Title: Staphylococcus aureus SAUSA300_2617 (Putative cobalt ABC transporter, ATP-binding protein)

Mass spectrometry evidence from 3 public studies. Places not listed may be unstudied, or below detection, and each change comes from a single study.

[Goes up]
- 6 µM L15 (5 h) vs DMSO — Staphylococcus aureus USA300 Lac (JE2) cells — 2x (n=4)
- cefazolin (16 µg/mL) vs untreated — Staphylococcus aureus USA300 JE2 cultures in BHI broth — quantified only in cefazolin (n=3)

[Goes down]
- 16 h vs 3 h of growth — cells of Staphylococcus aureus USA300 LAC grown in TSB — 2.1x (n=4)